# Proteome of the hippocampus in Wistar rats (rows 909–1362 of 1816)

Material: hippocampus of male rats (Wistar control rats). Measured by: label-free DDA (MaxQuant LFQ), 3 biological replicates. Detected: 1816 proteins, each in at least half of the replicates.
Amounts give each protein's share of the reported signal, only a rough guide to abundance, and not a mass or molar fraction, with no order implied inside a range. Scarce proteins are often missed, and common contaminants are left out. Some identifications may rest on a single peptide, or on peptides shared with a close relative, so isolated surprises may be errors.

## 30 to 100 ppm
- A1m, Alpha-1-macroglobulin [Q63041]
- Acad9, Complex I assembly factor ACAD9, mitochondrial [B1WC61]
- Acot2/Acot1, Acyl-coenzyme A thioesterase 2, mitochondrial [O55171]
- Adam22, ADAM metallopeptidase domain 22 [M0R5P8]
- Adam23, ADAM metallopeptidase domain 23 [D3ZT36]
- Adap2, Arf-GAP with dual PH domain-containing protein 2 [Q9JK15]
- Adss2, Adenylosuccinate synthetase isozyme 2 [D4AEP0]
- Afg3l2, AFG3 like matrix AAA peptidase subunit 2 [F1LN92]
- Agk, Acylglycerol kinase, mitochondrial [D3Z9L0]
- Agl, Glycogen debranching enzyme [D4AEH9]
- Ahcyl2, Adenosylhomocysteinase-like 2 [D3ZWL6]
- Akap5, A-kinase anchor protein 5 [P24587]
- Anxa5, Annexin A5 [P14668]
- Anxa7, Annexin [Q8VIN2]
- Ap1m1/Ap1m2, AP-1 complex subunit mu-1 [Q32Q06]
- Ap3m2, AP-3 complex subunit mu-2 [P53678]
- Apex1, DNA repair nuclease/redox regulator APEX1 [P43138]
- App, Amyloid-beta precursor protein [P08592]
- Appl1, Adaptor protein, phosphotyrosine interacting with PH domain and leucine zipper 1 [D3ZWA8]
- Arf3/Arf2, ADP-ribosylation factor 3 [P61206]
- Arfip2, Arfaptin-2 [Q6AY65]
- Arl15, ADP-ribosylation factor-like protein 15 [F1M6C4]
- Arl8a, ADP-ribosylation factor like GTPase 8A [D3ZPP2]
- Atp1b3, Sodium/potassium-transporting ATPase subunit beta-3 [Q63377]
- Atp5pf, ATP synthase peripheral stalk subunit F6, mitochondrial [P21571]
- Atp6v1f, V-type proton ATPase subunit F [P50408]
- B0BMX3
- B5DF65
- B5DFI9
- Bola2, BolA-like protein 2 [D4A9P7]
- Bphl, Biphenyl hydrolase-like (Serine hydrolase) [Q3B8N9]
- Brk1, Protein BRICK1 [D3ZUP5]
- Bsg, Basigin [P26453]
- Bsn, Protein bassoon [O88778]
- Btf3l4, Transcription factor BTF3 [D4A3I4]
- C2cd2l, RCG58016 [Q5U2P5]
- C3, Complement C3 [P01026]
- Ca1, Carbonic anhydrase 1 [B0BNN3]
- Cacna2d1, Voltage-dependent calcium channel subunit alpha-2/delta-1 [P54290]
- Cadm1, Cell adhesion molecule 1 [Q6AYP5]
- Cadm4, Cell adhesion molecule 4 [Q1WIM1]
- Calb2, Calretinin [P47728]
- Carhsp1, Calcium-regulated heat stable protein 1 [Q9WU49]
- Cbs, Cystathionine beta-synthase [P32232]
- Ccdc47, PAT complex subunit CCDC47 [Q5U2X6]
- Cd9, CD9 antigen [P40241]
- Cdk5, Cyclin-dependent kinase 5 [Q03114]
- Celf2, CUGBP Elav-like family member 2 [Q792H5]
- Chordc1, Cysteine and histidine-rich domain-containing protein 1 [D4A4T9]
- Clip2, CAP-Gly domain-containing linker protein 2 [O55156]
- Clpp, ATP-dependent Clp protease proteolytic subunit [M0RAD5]
- Clstn1, Calsyntenin-1 [Q6Q0N0]
- Cnn3, Calponin-3 [P37397]
- Comt, Catechol O-methyltransferase [P22734]
- Copb1, Coatomer subunit beta [P23514]
- Cops2, COP9 signalosome complex subunit 2 [P61203]
- Cops5, COP9 signalosome complex subunit 5 [Q4KM69]
- Cops6, COP9 signalosome complex subunit 6 [D3ZI16]
- Coro2b, Coronin [F1LMV9]
- Crat, Carnitine O-acetyltransferase [Q704S8]
- Crk, Adapter molecule crk [Q63768]
- Cse1l, Exportin-2 [D3ZPR0]
- Cspg5, Chondroitin sulfate proteoglycan 5 [Q9ERQ6]
- Ctsb, Cathepsin B [P00787]
- Cul3, Cullin-3 [B5DF89]
- D3Z8I7
- D3ZCS3
- D3ZNQ6
- D3ZP47
- Dbt, Dihydrolipoamide acetyltransferase component of pyruvate dehydrogenase complex [B2GV15]
- Ddb1, DNA damage-binding protein 1 [Q9ESW0]
- Ddx5, Probable ATP-dependent RNA helicase DDX5 [Q6AYI1]
- Dlg3, Disks large homolog 3 [Q62936]
- Dmtn, Dematin actin binding protein [D4A559]
- Dnaja1, DnaJ homolog subfamily A member 1 [P63036]
- Dpp10, Inactive dipeptidyl peptidase 10 [Q6Q629]
- Dusp3, Dual specificity protein phosphatase [B5DFF7]
- Dync1i1, Cytoplasmic dynein 1 intermediate chain 1 [Q63100]
- Dync1i2, Cytoplasmic dynein 1 intermediate chain 2 [Q62871]
- Eci2, Enoyl-CoA delta isomerase 2 [Q5XIC0]
- Eif1, Eukaryotic translation initiation factor 1 [B0K008]
- Eif2s3/Eif2s3y, Eukaryotic translation initiation factor 2 subunit 3, X-linked [P81795]
- Eif3h, Eukaryotic translation initiation factor 3 subunit H [Q6P9U8]
- Eif3m, Eukaryotic translation initiation factor 3 subunit M [D3ZAZ0]
- Eif4g1, Eukaryotic translation initiation factor 4 gamma 1 [D3ZU13]
- Elmo2, Engulfment and cell motility 2 [G3V982]
- Eloc, Elongin-C [P83941]
- Epn2, Epsin-2 [Q9Z1Z3]
- Eprs1, Bifunctional glutamate/proline--tRNA ligase [A0A0G2JZI2]
- Erc1/Erc2, ELKS/Rab6-interacting/CAST family member 1 [Q811U3]
- Eri3, ERI1 exoribonuclease family member 3 [A0A1B0GWR1]
- Etfdh, Electron transfer flavoprotein-ubiquinone oxidoreductase, mitochondrial [Q6UPE1]
- Exoc3, Exocyst complex component 3 [Q62825]
- Fabp3, Fatty acid-binding protein, heart [P07483]
- Fam210a, Protein FAM210A [Q5XIJ4]
- Fech, Ferrochelatase [D3ZBM3]
- Fhl1, Four and a half LIM domains protein 1 [Q9WUH4]
- Fkbp3, peptidylprolyl isomerase [G3V6L9]
- Flot2, Flotillin-2 [Q9Z2S9]
- Fth1, Ferritin heavy chain [P19132]
- Fus, Fus RNA binding protein [Q5PQK2]
- G3bp2, Ras GTPase-activating protein-binding protein 2 [Q6AY21]
- Gars1, Glycine--tRNA ligase [Q5I0G4]
- Glrx3, Glutaredoxin-3 [Q9JLZ1]
- Gna11, Guanine nucleotide-binding protein subunit alpha-11 [Q9JID2]
- Grm3, Metabotropic glutamate receptor 3 [P31422]
- Grpel1, GrpE protein homolog 1, mitochondrial [P97576]
- Gsk3b, Glycogen synthase kinase-3 beta [P18266]
- Gsn, Gelsolin [Q68FP1]
- H1-6/H1-1, Histone H1t [P06349]
- Hdgfl3, Hepatoma-derived growth factor-related protein 3 [Q923W4]
- Hebp1, Heme-binding protein 1 [B4F7C7]
- Hibch, 3-hydroxyisobutyryl-CoA hydrolase, mitochondrial [Q5XIE6]
- Hint2, Histidine triad nucleotide binding protein 2 [D4AB01]
- Hmox2, Heme oxygenase 2 [P23711]
- Hnrnph2, Heterogeneous nuclear ribonucleoprotein H2 [Q6AY09]
- Hnrnpl, Heterogeneous nuclear ribonucleoprotein L [F1LQ48]
- Homer1, Homer protein homolog 1 [Q9Z214]
- Hpcal1, Hippocalcin-like protein 1 [P62749]
- Hpcal4, Hippocalcin-like protein 4 [P35332]
- Huwe1, HECT, UBA and WWE domain containing E3 ubiquitin protein ligase 1 [A0A0G2JVW5]
- Iah1, Isoamyl acetate-hydrolyzing esterase 1 homolog [Q711G3]
- Idh1, Isocitrate dehydrogenase [NADP] cytoplasmic [P41562]
- Ipo5, Importin 5 [D4A781]
- Itsn1, Intersectin-1 [Q9WVE9]
- Jpt1, Jupiter microtubule associated homolog 1 [Q6AXU6]
- Kpna4, Importin subunit alpha [Q56R17]
- Kras, GTPase KRas [P08644]
- Lcp1, Lymphocyte cytosolic protein 1 [Q5XI38]
- Lonp1, Lon protease homolog, mitochondrial [Q924S5]
- Lxn, Latexin [Q64361]
- Lypla2, Acyl-protein thioesterase 2 [Q9QYL8]
- Madd, MAP kinase-activating death domain protein [O08873]
- Mal2, MAL2A [Q7TPB7]
- Map2k4, Dual specificity mitogen-activated protein kinase kinase 4 [F1LP57]
- Map2k6, mitogen-activated protein kinase kinase [Q925D6]
- Mcts1, Malignant T-cell-amplified sequence 1 [Q4G009]
- Mlec, Malectin [Q5FVQ4]
- Mob4, MOB-like protein phocein [Q9QYW3]
- Mpp2, MAGUK p55 subfamily member 2 [D3ZAA9]
- Mrpl12, Large ribosomal subunit protein bL12m [D3ZXF9]
- Mt-atp8, ATP synthase F(0) complex subunit 8 [P11608]
- Mtch1, Mitochondrial carrier homolog 1 [B0BN30]
- Mtx2, Metaxin 2 [Q5U1Z9]
- Myl12b/Rlc-a/Myl9, Myosin regulatory light chain 12B [P18666]
- Myo18a, Unconventional myosin-XVIIIa [D3ZFD0]
- Naxd, ATP-dependent (S)-NAD(P)H-hydrate dehydratase [D4AAT7]
- Ncam2, Neural cell adhesion molecule 2 [A0A0G2K7R3]
- Nceh1, Neutral cholesterol ester hydrolase 1 [B2GV54]
- Ndrg1, Protein NDRG1 [Q6JE36]
- Ndufa11, NADH dehydrogenase [ubiquinone] 1 alpha subcomplex subunit 11 [Q80W89]
- Ndufaf4, NADH dehydrogenase [ubiquinone] 1 alpha subcomplex assembly factor 4 [Q9NQR8]
- Ndufb3l1, NADH dehydrogenase [ubiquinone] 1 beta subcomplex subunit 3 [M0RA24]
- Negr1, Neuronal growth regulator 1 [Q9Z0J8]
- Nipsnap3b, Nipsnap homolog 3A (C. elegans) [Q5M949]
- Nisch, Nischarin [Q4G017]
- Nln, Neurolysin, mitochondrial [P42676]
- Npm1, Nucleophosmin [P13084]
- Nrgn, Neurogranin [Q04940]
- Nrxn1/Nrxn2, Neurexin-1 [Q63372]
- Nudcd3, NudC domain-containing protein 3 [Q32PY7]
- Nudt3, Diphosphoinositol polyphosphate phosphohydrolase 1 [Q566C7]
- Numbl, Numb-like protein [A1L1I3]
- Oat, Ornithine aminotransferase, mitochondrial [P04182]
- Omg, Oligodendrocyte-myelin glycoprotein [Q7TQ25]
- Osbp, Oxysterol-binding protein [D4A9D8]
- P01836, Ig kappa chain C region, A allele
- Paics, Bifunctional phosphoribosylaminoimidazole carboxylase/phosphoribosylaminoimidazole succinocarboxamide synthetase [P51583]
- Pcca, Propionyl-CoA carboxylase alpha chain, mitochondrial [P14882]
- Pcdh1, Protocadherin 1 [A0A0G2K6T9]
- Pcsk1n, ProSAAS [Q9QXU9]
- Pdap1, 28 kDa heat- and acid-stable phosphoprotein [Q62785]
- Pdcd5, Programmed cell death protein 5 [D4ADF5]
- Pdcd6ip, Programmed cell death 6-interacting protein [Q9QZA2]
- Pde1a, Phosphodiesterase [Q9EPR9]
- Pfas, Phosphoribosylformylglycinamidine synthase [D4AB17]
- Pfdn5, Prefoldin subunit 5 [B5DFN4]
- Pfdn6, Prefoldin subunit 6 [Q6MGC4]
- Pgd, 6-phosphogluconate dehydrogenase, decarboxylating [P85968]
- Pgls, 6-phosphogluconolactonase [P85971]
- Picalm, Phosphatidylinositol-binding clathrin assembly protein [O55012]
- Pin1, Peptidyl-prolyl cis-trans isomerase [B0BNL2]
- Plcxd3, Phosphatidylinositol-specific phospholipase C, X domain containing 3 [D4A1H2]
- Plpp3, Phospholipid phosphatase 3 [P97544]
- Pls3, Plastin-3 [Q63598]
- Plxna4, Plexin-A4 [D3ZES7]
- Ppa2, inorganic diphosphatase [D4A830]
- Ppm1a, Protein phosphatase 1A [P20650]
- Ppm1b, Protein phosphatase 1B [P35815]
- Ppp1cc, Serine/threonine-protein phosphatase PP1-gamma catalytic subunit [P63088]
- Ppp2ca, Serine/threonine-protein phosphatase 2A catalytic subunit alpha isoform [P63331]
- Ppp2r5d, Serine/threonine-protein phosphatase 2A 56 kDa regulatory subunit [F1MAA3]
- Prkag2, AMP-activated protein kinase gamma 2 non-catalytic subunit [Q6V7V4]
- Prmt1, Protein arginine N-methyltransferase 1 [Q63009]
- Prpsap2, Phosphoribosyl pyrophosphate synthase-associated protein 2 [O08618]
- Prrt2, Proline-rich transmembrane protein 2 [D3ZFB6]
- Psap, Prosaposin [P10960]
- Psd3, Pleckstrin and Sec7 domain containing 3 [D4A404]
- Psma5, Proteasome subunit alpha type-5 [P34064]
- Psmb4, Proteasome subunit beta type-4 [P34067]
- Psmc2, 26S proteasome regulatory subunit 7 [Q63347]
- Psmc4, 26S proteasome regulatory subunit 6B [Q63570]
- Psmc5, 26S proteasome regulatory subunit 8 [P62198]
- Psmd12, 26S proteasome non-ATPase regulatory subunit 12 [Q5XIC6]
- Psmd13, 26S proteasome non-ATPase regulatory subunit 13 [B0BN93]
- Psmd6, 26S proteasome non-ATPase regulatory subunit 6 [Q6PCT9]
- Psme1, Proteasome activator complex subunit 1 [Q63797]
- Ptma, Prothymosin alpha [P06302]
- Ptprs, Receptor-type tyrosine-protein phosphatase S [Q64605]
- Q00715, Histone H2B type 1
- Q6AYF8
- Rab18, Ras-related protein Rab-18 [Q5EB77]
- Rab21, Ras-related protein Rab-21 [Q6AXT5]
- Rab35, Ras-related protein Rab-35 [Q5U316]
- Rab5a, Ras-related protein Rab-5A [M0RC99]
- Rab6a, Ras-related protein Rab-6A [Q9WVB1]
- Rap1gap, Rap1 GTPase-activating protein [F1LV89]
- Rars1, Arginine--tRNA ligase, cytoplasmic [P40329]
- Rdx, Radixin [Q5WQV5]
- Relch, RAB11-binding protein RELCH [D3ZJ01]
- Rgs14, Regulator of G-protein signaling 14 [O08773]
- Rheb, GTP-binding protein Rheb [Q62639]
- Rida, 2-iminobutanoate/2-iminopropanoate deaminase [P52759]
- Rpl11, Large ribosomal subunit protein uL5 [P62914]
- Rpl13a, Large ribosomal subunit protein uL13 [P35427]
- Rpl22, Large ribosomal subunit protein eL22 [P47198]
- Rpl27, Large ribosomal subunit protein eL27 [P61354]
- Rpl27a, Large ribosomal subunit protein uL15 [P18445]
- Rpl30, Large ribosomal subunit protein eL30 [P62890]
- Rpl5, Large ribosomal subunit protein uL18 [P09895]
- Rps10, Small ribosomal subunit protein eS10 [P63326]
- Rps14, Small ribosomal subunit protein uS11 [P13471]
- Rps16, Small ribosomal subunit protein uS9 [P62250]
- Rps23, Small ribosomal subunit protein uS12 [P62268]
- Rps25, Small ribosomal subunit protein eS25 [P62853]
- Rps27/Rps27l, Small ribosomal subunit protein eS27 [Q71TY3]
- Rps28, Small ribosomal subunit protein eS28 [P62859]
- Rps4x, Small ribosomal subunit protein eS4 [P62703]
- Rps5, Small ribosomal subunit protein uS7 [P24050]
- Rps9, Small ribosomal subunit protein uS4 [P29314]
- Rras2, RAS related 2 [Q5BJU0]
- Samm50, Sorting and assembly machinery component 50 homolog [Q6AXV4]
- Sar1a, small monomeric GTPase [Q6AY18]
- Scarb2, Lysosome membrane protein 2 [P27615]
- Scrn3, Secernin 3 [A0A0G2K189]
- Sdhc, Succinate dehydrogenase cytochrome b560 subunit, mitochondrial [Q641Z9]
- Sec14l2, SEC14-like protein 2 [Q99MS0]
- Sec14l3, SEC14-like protein 3 [Q9Z1J8]
- Sec31a, Protein transport protein Sec31A [Q9Z2Q1]
- Serbp1, SERPINE1 mRNA-binding protein 1 [Q6AXS5]
- Sgta, Small glutamine-rich tetratricopeptide repeat-containing protein alpha [O70593]
- Sh3bgrl, SH3 domain-binding glutamic acid-rich-like protein [B5DFD8]
- Sh3bgrl2, SH3 domain-binding glutamic acid-rich-like protein [A0A0G2K8I0]
- Shmt2, Serine hydroxymethyltransferase [Q5U3Z7]
- Slc1a4, Amino acid transporter [A0A0F7R5I4]
- Slc4a10/Slc4a8, Sodium-driven chloride bicarbonate exchanger [Q80ZA5]
- Slc6a7, Sodium-dependent proline transporter [P28573]
- Snd1, Staphylococcal nuclease domain-containing protein 1 [Q66X93]
- Snx1, Sorting nexin-1 [Q99N27]
- Snx27, Sorting nexin-27 [Q8K4V4]
- Srgap3, SLIT-ROBO Rho GTPase-activating protein 3 [F1M5M9]
- Sri, LOC683667 protein [B0BNJ1]
- Srm, Spermidine synthase [Q99MI5]
- Stam2, Signal transducing adapter molecule 2 [Q5XHY7]
- Suclg2, Succinate--CoA ligase [GDP-forming] subunit beta, mitochondrial [F1LPV8]
- Synpr, Synaptoporin [P22831]
- Tars1, Threonine--tRNA ligase 1, cytoplasmic [Q5XHY5]
- Them4, Acyl-coenzyme A thioesterase THEM4 [Q566R0]
- Thop1, Thimet oligopeptidase [P24155]
- Timm13, Mitochondrial import inner membrane translocase subunit Tim13 [P62076]
- Timm9, Mitochondrial import inner membrane translocase subunit Tim9 [Q9WV97]
- Tln2, Talin 2 [D4A3B0]
- Tmem11, Transmembrane protein 11, mitochondrial [B0BN86]
- Tmx2, Thioredoxin-related transmembrane protein 2 [Q5XIK2]
- Tomm34, Mitochondrial import receptor subunit TOM34 [Q3KRD5]
- Tomm40, Mitochondrial import receptor subunit TOM40 homolog [Q75Q40]
- Tprg1l, Tumor protein p63-regulated gene 1-like protein [A8WCF8]
- Trim3, Tripartite motif-containing protein 3 [O70277]
- Tspan7, Tetraspanin [B3STU1]
- Txndc17, Thioredoxin domain-containing protein 17 [B0K010]
- Uba5, Ubiquitin-like modifier-activating enzyme 5 [Q5M7A4]
- Ube2k, Ubiquitin-conjugating enzyme E2K [D3ZXS8]
- Ube2v2, Ubiquitin-conjugating enzyme E2 variant 2 [Q7M767]
- Ubqln2, Ubiquilin 2 [D4AA63]
- Uso1, General vesicular transport factor p115 [P41542]
- Usp9x, ubiquitinyl hydrolase 1 [A0A0G2K2C7]
- Vat1, Synaptic vesicle membrane protein VAT-1 homolog [Q3MIE4]
- Vcan, Versican core protein [Q9ERB4]
- Vcl, Vinculin [P85972]
- Vps50, Syndetin [F1LSG8]
- Vps53, Vacuolar protein sorting-associated protein 53 homolog [B4F763]
- Wdr13, WD repeat domain 13 [G3V6Q3]
- Wdr47, WD repeat domain 47 [G3V9M3]
- Xpo1, Exportin-1 [Q80U96]
- Ykt6, Synaptobrevin homolog YKT6 [Q5EGY4]

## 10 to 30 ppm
- Acaa1a/Acaa1b, 3-ketoacyl-CoA thiolase A, peroxisomal [P21775]
- Acadvl, Very long-chain specific acyl-CoA dehydrogenase, mitochondrial [P45953]
- Acot13, Acyl-CoA thioesterase 13 [D3ZA93]
- Acp6, Acid phosphatase 6, lysophosphatidic [Q4FZU0]
- Actr3b, Actin related protein 3B [F1LY09]
- Adprh, ADP-ribosylhydrolase ARH1 [Q02589]
- Aimp1, Aminoacyl tRNA synthetase complex-interacting multifunctional protein 1 [Q4G079]
- Ak3, GTP:AMP phosphotransferase AK3, mitochondrial [P29411]
- Ak4, Adenylate kinase 4, mitochondrial [Q9WUS0]
- Anks1b, Ankyrin repeat and sterile alpha motif domain-containing protein 1B [P0C6S7]
- Ap3s1, Adaptor related protein complex 3 subunit sigma 1 [G3V9Y9]
- Apoo, MICOS complex subunit [M0R7G4]
- Apool, MICOS complex subunit [Q5U1W6]
- Aprt, Adenine phosphoribosyltransferase [P36972]
- Arhgap44, Rho GTPase-activating protein 44 [F1LQX4]
- Arhgef7/Arhgef6, Rho guanine nucleotide exchange factor 7 [O55043]
- Armt1, Damage-control phosphatase ARMT1 [Q6AYT5]
- Aspa, Aspartoacylase [Q9R1T5]
- Atad3a, ATPase family AAA domain-containing protein 3A [Q3KRE0]
- Atox1, Copper transport protein ATOX1 [Q9WUC4]
- Atp5mk, ATP synthase F(0) complex subunit k, mitochondrial [Q9JJW3]
- Brsk1, Serine/threonine-protein kinase BRSK1 [B2DD29]
- Calu, Calumenin [O35783]
- Cbx3, Chromobox 3 [Q5RJK5]
- Chchd6, MICOS complex subunit Mic25 [D4A7N1]
- Ckap5, Cytoskeleton-associated protein 5 [F1M949]
- Copa, Coatomer subunit alpha [G3V6T1]
- Cpne4, Copine-4 [H1UBM8]
- Cst3, Cystatin-C [P14841]
- Cttnbp2, Cortactin-binding protein 2 [Q2IBD4]
- Cul2, Cullin 2 [A0A0G2K761]
- Cul5, Cullin-5 [Q9JJ31]
- Cyb5r3, NADH-cytochrome b5 reductase 3 [P20070]
- D3ZT16
- D3ZTB5
- D4ADD8
- Dclk2, Serine/threonine-protein kinase DCLK2 [Q5MPA9]
- Dctn4, Dynactin subunit 4 [Q9QUR2]
- Ddost, Dolichyl-diphosphooligosaccharide--protein glycosyltransferase 48 kDa subunit [Q641Y0]
- Ddx19a, RNA helicase [Q68FX3]
- Ddx6, Probable ATP-dependent RNA helicase DDX6 [D3ZD73]
- Dlg1, Disks large homolog 1 [Q62696]
- Dtd1, D-aminoacyl-tRNA deacylase [B0K014]
- Dync1li2, Cytoplasmic dynein 1 light intermediate chain 2 [Q62698]
- Eea1, Early endosome antigen 1 [F1LUA1]
- Eif4b, Eukaryotic translation initiation factor 4B [Q5RKG9]
- Eps15l1, Epidermal growth factor receptor pathway substrate 15-like 1 [A0A0G2QC53]
- Exog, Nuclease EXOG, mitochondrial [D3ZTW9]
- Fam162a, Protein FAM162A [Q4QQV3]
- Fbxl16, F-box/LRR-repeat protein 16 [Q5MJ12]
- Fdps, Farnesyl pyrophosphate synthase [P05369]
- Fgf12, Fibroblast growth factor 12 [P61150]
- Fxyd7, FXYD domain-containing ion transport regulator 7 [P59649]
- Gad1, Glutamate decarboxylase 1 [P18088]
- Gcsh, Glycine cleavage system H protein, mitochondrial [Q5I0P2]
- Gfus, GDP-L-fucose synthase [G3V762]
- Gk, Glycerol kinase [Q63060]
- Gmpr, GMP reductase 1 [Q9Z244]
- Gnpda1, Glucosamine-6-phosphate isomerase [B5DFC6]
- Gpr37l1, G-protein coupled receptor 37-like 1 [Q9QYC5]
- Gspt1, G1 to S phase transition 1 [Q6AYD5]
- Gstk1, Glutathione S-transferase kappa 1 [P24473]
- Guk1, Guanylate kinase [Q71RR7]
- Hdlbp, Vigilin [Q9Z1A6]
- Hgs, Hepatocyte growth factor-regulated tyrosine kinase substrate [Q9JJ50]
- Hip1r, Huntingtin-interacting protein 1-related protein [B5DFK5]
- Hmgcs1/Hmgcs2, Hydroxymethylglutaryl-CoA synthase, cytoplasmic [P17425]
- Hsdl2, Hydroxysteroid dehydrogenase-like protein 2 [Q4V8F9]
- Hspa1b/Hspa1a, Heat shock 70 kDa protein 1B [P0DMW1]
- Hspa1l, Heat shock 70 kDa protein 1-like [P55063]
- Lamp1, Lysosome-associated membrane glycoprotein 1 [P14562]
- Lamtor3, Ragulator complex protein LAMTOR3 [Q5U204]
- Lcmt1, Leucine carboxyl methyltransferase 1 [Q6P4Z6]
- Lhpp, Phospholysine phosphohistidine inorganic pyrophosphate phosphatase [Q5I0D5]
- Mark2/Mark3, Serine/threonine-protein kinase MARK2 [O08679]
- Mcee, Methylmalonyl CoA epimerase [D4A197]
- Mfsd4a, Major facilitator superfamily domain-containing protein 4A [A0A0G2K6P5]
- Mpi, Mannose-6-phosphate isomerase [Q68FX1]
- Mt3, Metallothionein-3 [P37361]
- Mtarc2, Mitochondrial amidoxime reducing component 2 [O88994]
- Myo6, Unconventional myosin-VI [D4A5I9]
- Nae1, NEDD8-activating enzyme E1 regulatory subunit [Q9Z1A5]
- Naxe, NAD(P)H-hydrate epimerase [B0BNM1]
- Nit2, Omega-amidase NIT2 [Q497B0]
- Nlgn3, Neuroligin-3 [Q62889]
- Nptxr, Neuronal pentraxin receptor [O35764]
- Ntrk2, BDNF/NT-3 growth factors receptor [Q63604]
- Nucb1, Nucleobindin-1 [Q63083]
- Nudt2, Bis(5'-nucleosyl)-tetraphosphatase [asymmetrical] [Q6PEC0]
- Oga, Protein O-GlcNAcase [Q8VIJ5]
- Pdk2, [Pyruvate dehydrogenase (acetyl-transferring)] kinase isozyme 2, mitochondrial [Q64536]
- Pfdn1, Prefoldin subunit 1 [D3ZX38]
- Pgrmc1, Membrane-associated progesterone receptor component 1 [P70580]
- Pi4ka, Phosphatidylinositol 4-kinase alpha [O08662]
- Plaa, Phospholipase A-2-activating protein [P54319]
- Plgrkt, Plasminogen receptor (KT) [D4ACN8]
- Plppr4, Phospholipid phosphatase-related protein type 4 [Q7TMB7]
- Ppp3cb, Serine/threonine-protein phosphatase 2B catalytic subunit beta isoform [P20651]
- Prkacb, cAMP-dependent protein kinase catalytic subunit beta [P68182]
- Prkar1a, cAMP-dependent protein kinase type I-alpha regulatory subunit [P09456]
- Prune1, Exopolyphosphatase PRUNE1 [Q6AYG3]
- Psip1, PC4 and SFRS1-interacting protein [Q812D1]
- Psma1, Proteasome subunit alpha type-1 [P18420]
- Psmb5, Proteasome subunit beta type-5 [P28075]
- Psmd8, 26S proteasome non-ATPase regulatory subunit 8 [F1LMQ3]
- Ptgr2, Prostaglandin reductase 2 [Q5BK81]
- Purb, Transcriptional regulator protein Pur-beta [Q68A21]
- Q5PQZ9
- Rap1a, Ras-related protein Rap-1A [P62836]
- Rasgrf1, Ras-specific guanine nucleotide-releasing factor 1 [P28818]
- Rcn2, Reticulocalbin-2 [Q62703]
- Rgs7, Regulator of G-protein signaling 7 [P49803]
- Rpl18a, Large ribosomal subunit protein eL20 [P62718]
- Rpl28, Large ribosomal subunit protein eL28 [P17702]
- Rpl31, Large ribosomal subunit protein eL31 [P62902]
- Rpl9, Large ribosomal subunit protein uL6 [P17077]
- Rpn2, Dolichyl-diphosphooligosaccharide--protein glycosyltransferase subunit 2 [P25235]
- Rps17, Small ribosomal subunit protein eS17 [P04644]
- Rps2-ps42, Small ribosomal subunit protein uS5 [D3ZAS1]
- Rtcb, RNA-splicing ligase RtcB homolog [Q6AYT3]
- S100a1, Protein S100-A1 [P35467]
- Sacm1l, Phosphatidylinositol-3-phosphatase SAC1 [Q9ES21]
- Sccpdh, Saccharopine dehydrogenase-like oxidoreductase [Q6AY30]
- Scp2, Sterol carrier protein 2 [P11915]
- Sec22b, Vesicle-trafficking protein SEC22b [Q4KM74]
- Sh3gl1, Endophilin-A2 [O35964]
- Slc25a1, Tricarboxylate transport protein, mitochondrial [P32089]
- Slc25a20, Mitochondrial carnitine/acylcarnitine carrier protein [P97521]
- Smpd3, Sphingomyelin phosphodiesterase 3 [O35049]
- Sord, Sorbitol dehydrogenase [P27867]
- Stk32c, Serine/threonine-protein kinase 32C [D4A3D9]
- Stk39, STE20/SPS1-related proline-alanine-rich protein kinase [O88506]
- Stoml2, Stomatin-like protein 2, mitochondrial [Q4FZT0]
- Sugt1, Protein SGT1 homolog [B0BN85]
- Sult4a1, Sulfotransferase 4A1 [P63047]
- Syn3, Synapsin-3 [O70441]
- Tagln, Transgelin [P31232]
- Tbca, Tubulin-specific chaperone A [Q6PEC1]
- Timm10, Mitochondrial import inner membrane translocase subunit Tim10 [P62074]
- Tln1, Talin 1 [G3V852]
- Tm9sf2, Transmembrane 9 superfamily member 2 [Q66HG5]
- Tmed7, Transmembrane emp24 domain-containing protein 7 [D3ZTX0]
- Tmem30a, Cell cycle control protein 50A [Q6AY41]
- Tnks1bp1, Tankyrase 1 binding protein 1 [D3ZF26]
- Tpd52l2, Tumor protein D54 [Q6PCT3]
- Tppp3, Tubulin polymerization-promoting protein family member 3 [Q5PPN5]
- Trim28, Transcription intermediary factor 1-beta [O08629]
- Tsc22d1/Tsc22d4, TSC22 domain family protein 1 [P62501]
- Tsfm, Elongation factor Ts, mitochondrial [Q9QYU2]
- Tstd3, Thiosulfate sulfurtransferase like domain containing 3 [G3V8W9]
- Ube2o, Ubiquitin-conjugating enzyme E2O [F1M403]
- Ufm1, Ubiquitin-fold modifier 1 [Q5BJP3]
- Vat1l, Vesicle amine transport 1-like [M0R3N4]
- Vps25, Vacuolar protein-sorting-associated protein 25 [P0C0A1]
- Vps4a/Fignl1, Vacuolar protein sorting-associated protein 4A [Q793F9]
- Vta1, Vesicle trafficking 1 [A0A096MKH2]
- Wasf3, Wiskott-Aldrich syndrome protein family member [M0R7F3]
- Wipf3, WAS/WASL-interacting protein family member 3 [Q9Z0G8]
- Xpo7, Exportin 7 [A0A0G2JWA3]